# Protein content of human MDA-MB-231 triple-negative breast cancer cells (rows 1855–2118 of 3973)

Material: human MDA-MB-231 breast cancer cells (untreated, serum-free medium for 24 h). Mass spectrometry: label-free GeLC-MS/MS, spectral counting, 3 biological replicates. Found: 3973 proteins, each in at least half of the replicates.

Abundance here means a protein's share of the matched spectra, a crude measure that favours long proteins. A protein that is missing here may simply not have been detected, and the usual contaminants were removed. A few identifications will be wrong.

1855. DNAJC8 [110 ppm]
1856. SCIN [110 ppm]
1857. CTSA [110 ppm]
1858. CRIP2 [110 ppm]
1859. OGA [110 ppm]
1860. TRMT6 [110 ppm]
1861. GADD45GIP1 [110 ppm]
1862. GLG1 [100 ppm]
1863. RAB23 [100 ppm]
1864. ZCCHC8 [100 ppm]
1865. CLIC3 [100 ppm]
1866. PPP2R5E/PPP2R5B [100 ppm]
1867. PPCS [100 ppm]
1868. AFDN [100 ppm]
1869. WBP11 [100 ppm]
1870. P4HA2 [100 ppm]
1871. RB1 [100 ppm]
1872. VPS28 [100 ppm]
1873. LARP7 [100 ppm]
1874. SNRPC [100 ppm]
1875. PDXDC1/PDXDC2P [100 ppm]
1876. GIGYF2 [100 ppm]
1877. CDC73 [100 ppm]
1878. SRSF11 [100 ppm]
1879. NUTF2 [100 ppm]
1880. PRKAA1/PRKAA2 [100 ppm]
1881. RASA1 [100 ppm]
1882. BID [100 ppm]
1883. DARS2 [100 ppm]
1884. TMSB4X [100 ppm]
1885. CDK2/CDK15/CDK14 [100 ppm]
1886. BCCIP [100 ppm]
1887. CTNNBL1 [100 ppm]
1888. ARFGAP2 [100 ppm]
1889. PPP5C [100 ppm]
1890. MCMBP [100 ppm]
1891. DNAJA2 [100 ppm]
1892. KIF14 [100 ppm]
1893. TAF15 [100 ppm]
1894. PAK4 [100 ppm]
1895. NCDN [100 ppm]
1896. PSMD9 [100 ppm]
1897. COPS5 [100 ppm]
1898. MRPS9 [100 ppm]
1899. USP8 [100 ppm]
1900. CYP51A1 [100 ppm]
1901. PSMD14 [100 ppm]
1902. RRAS2 [100 ppm]
1903. NUCB1 [100 ppm]
1904. NUDCD1 [100 ppm]
1905. MRPL11 [100 ppm]
1906. SNRNP40 [100 ppm]
1907. PAXX [100 ppm]
1908. CASP8 [100 ppm]
1909. WDR6 [100 ppm]
1910. DOHH [100 ppm]
1911. DAZAP1 [100 ppm]
1912. AGL [100 ppm]
1913. INTS3 [100 ppm]
1914. TXNDC12 [100 ppm]
1915. SLC25A4 [100 ppm]
1916. PDPR [100 ppm]
1917. HIBCH [100 ppm]
1918. TXNDC9 [100 ppm]
1919. OVCA2 [100 ppm]
1920. NDUFV2 [100 ppm]
1921. WAPL [100 ppm]
1922. SH3GL1/SH3GL2/SH3GL3 [100 ppm]
1923. PPP4R2 [100 ppm]
1924. SAMD9 [100 ppm]
1925. CRIM1 [99 ppm]
1926. TIPRL [99 ppm]
1927. MARK2 [99 ppm]
1928. COMMD3 [99 ppm]
1929. PSMB8 [99 ppm]
1930. DDX60 [99 ppm]
1931. DHX29 [99 ppm]
1932. HINT2 [99 ppm]
1933. FNDC3B [99 ppm]
1934. PRPSAP1 [99 ppm]
1935. RACGAP1 [99 ppm]
1936. AGO2 [99 ppm]
1937. PFN2 [99 ppm]
1938. ME2 [98 ppm]
1939. ECI1 [98 ppm]
1940. EMC3 [98 ppm]
1941. SARS2 [98 ppm]
1942. GATAD2A [98 ppm]
1943. STAM2 [98 ppm]
1944. CPSF1 [98 ppm]
1945. RALB [98 ppm]
1946. MCCC1 [98 ppm]
1947. PSMB7 [98 ppm]
1948. GBA1 [97 ppm]
1949. ATP5MF [97 ppm]
1950. GLMN [97 ppm]
1951. EXOC7 [97 ppm]
1952. GATAD2B [97 ppm]
1953. DNAJC11 [97 ppm]
1954. MCCC2 [97 ppm]
1955. PSIP1 [97 ppm]
1956. ARHGAP29 [97 ppm]
1957. CPSF7 [96 ppm]
1958. PPP6C [96 ppm]
1959. DAD1 [96 ppm]
1960. SUMO1/SUMO1P1 [96 ppm]
1961. MRPL19 [96 ppm]
1962. ETHE1 [96 ppm]
1963. POLR1A [96 ppm]
1964. MED17 [95 ppm]
1965. PAIP1 [95 ppm]
1966. FAU [95 ppm]
1967. LPXN [95 ppm]
1968. TRIM47 [95 ppm]
1969. GFUS [95 ppm]
1970. FAM98B [95 ppm]
1971. TTC1 [95 ppm]
1972. HAT1 [95 ppm]
1973. RTN3 [95 ppm]
1974. POLE3 [95 ppm]
1975. SPCS2 [95 ppm]
1976. VPS33B [95 ppm]
1977. NELFB [95 ppm]
1978. SLC25A1 [95 ppm]
1979. LBR [95 ppm]
1980. CHMP2A [95 ppm]
1981. ARPC5L [95 ppm]
1982. PLP2 [94 ppm]
1983. SMPD4 [94 ppm]
1984. ARL1 [94 ppm]
1985. STAM [94 ppm]
1986. FARSA [94 ppm]
1987. RPS23 [94 ppm]
1988. TYMS [94 ppm]
1989. WDR43 [94 ppm]
1990. DDX19A/DDX19B/DDX25 [94 ppm]
1991. OASL [94 ppm]
1992. ELOC [94 ppm]
1993. RPL29 [94 ppm]
1994. TTC9C [94 ppm]
1995. RANBP9 [94 ppm]
1996. PRPF31 [94 ppm]
1997. S100A16 [94 ppm]
1998. FAT1 [94 ppm]
1999. STX8 [94 ppm]
2000. HAGH [94 ppm]
2001. DUSP23 [94 ppm]
2002. RTCA [94 ppm]
2003. TK1 [94 ppm]
2004. NOL6 [94 ppm]
2005. DOCK5 [94 ppm]
2006. LIG3 [94 ppm]
2007. RBX1 [94 ppm]
2008. DNAJB11 [94 ppm]
2009. GGCT [94 ppm]
2010. NOC2L [93 ppm]
2011. RFC2 [93 ppm]
2012. LRRC20 [93 ppm]
2013. LIMCH1 [93 ppm]
2014. MRPL14 [93 ppm]
2015. RBM26 [93 ppm]
2016. ARHGEF28 [93 ppm]
2017. TCEA1/TCEA2 [93 ppm]
2018. WDR62 [93 ppm]
2019. MAP3K20 [93 ppm]
2020. DNTTIP2 [93 ppm]
2021. DCTN3 [93 ppm]
2022. MRPL43 [93 ppm]
2023. SLC27A4 [93 ppm]
2024. PFDN1 [93 ppm]
2025. MRPL9 [93 ppm]
2026. SYPL1 [93 ppm]
2027. ZMYND8 [93 ppm]
2028. PCYT2 [93 ppm]
2029. STAG2/STAG3 [93 ppm]
2030. PTGES2 [93 ppm]
2031. NAE1 [93 ppm]
2032. WASHC4 [93 ppm]
2033. PPFIBP1 [93 ppm]
2034. TSFM [93 ppm]
2035. ATP2B4 [93 ppm]
2036. CRNKL1 [93 ppm]
2037. PRC1 [92 ppm]
2038. EXOC5 [92 ppm]
2039. YAP1 [92 ppm]
2040. RPA3 [92 ppm]
2041. BUD31 [92 ppm]
2042. S100A13 [92 ppm]
2043. STRN [92 ppm]
2044. DCTD [92 ppm]
2045. NECTIN2 [91 ppm]
2046. IGFBP4 [91 ppm]
2047. VPS11 [91 ppm]
2048. PIK3R4 [90 ppm]
2049. SETD3 [90 ppm]
2050. NOLC1 [90 ppm]
2051. PPM1F [90 ppm]
2052. EEF1A2 [90 ppm]
2053. DCPS [90 ppm]
2054. GPKOW [90 ppm]
2055. WDR82 [90 ppm]
2056. SMARCAD1 [89 ppm]
2057. UCK2 [89 ppm]
2058. SYNGR2 [89 ppm]
2059. CDC16 [89 ppm]
2060. RBM15 [89 ppm]
2061. RNMT [89 ppm]
2062. FAF2 [89 ppm]
2063. MBNL1/MBNL3 [89 ppm]
2064. BROX [89 ppm]
2065. WASHC5 [89 ppm]
2066. ZC3H14 [89 ppm]
2067. TMEM214 [89 ppm]
2068. WDR12 [89 ppm]
2069. SLC30A1 [89 ppm]
2070. NHP2 [89 ppm]
2071. QKI [89 ppm]
2072. PHF5A [89 ppm]
2073. SUCLG2 [89 ppm]
2074. RRP9 [89 ppm]
2075. FMNL2 [89 ppm]
2076. CSNK2A2 [88 ppm]
2077. CEBPZ [88 ppm]
2078. GAR1 [88 ppm]
2079. EXOSC7 [88 ppm]
2080. TBC1D5 [88 ppm]
2081. FHIP2A [88 ppm]
2082. TDRD7 [88 ppm]
2083. TIMM50 [88 ppm]
2084. LANCL1 [88 ppm]
2085. SSR1 [88 ppm]
2086. IGFBP7 [88 ppm]
2087. SLTM [88 ppm]
2088. GALK1 [88 ppm]
2089. DLGAP5 [88 ppm]
2090. THOC1 [88 ppm]
2091. WDR5 [88 ppm]
2092. PSMD10 [88 ppm]
2093. TIMM9 [88 ppm]
2094. SEC24A [88 ppm]
2095. MT-CO2 [88 ppm]
2096. TMF1 [88 ppm]
2097. SRP9 [88 ppm]
2098. LAMB3 [88 ppm]
2099. PCBD1 [87 ppm]
2100. STRN4 [87 ppm]
2101. EXOSC2 [87 ppm]
2102. MDN1/NF1 [87 ppm]
2103. PKP3 [87 ppm]
2104. CYB5R1 [87 ppm]
2105. NTMT1 [87 ppm]
2106. NDC1 [87 ppm]
2107. SORT1 [87 ppm]
2108. LEMD2 [87 ppm]
2109. ERC1 [87 ppm]
2110. DDX47 [87 ppm]
2111. EIF1/EIF1B [87 ppm]
2112. MRPL40 [87 ppm]
2113. YKT6 [87 ppm]
2114. SMARCE1 [87 ppm]
2115. IK [87 ppm]
2116. SH3BGRL3 [87 ppm]
2117. PDCL3 [87 ppm]
2118. TMTC3/TMTC4 [87 ppm]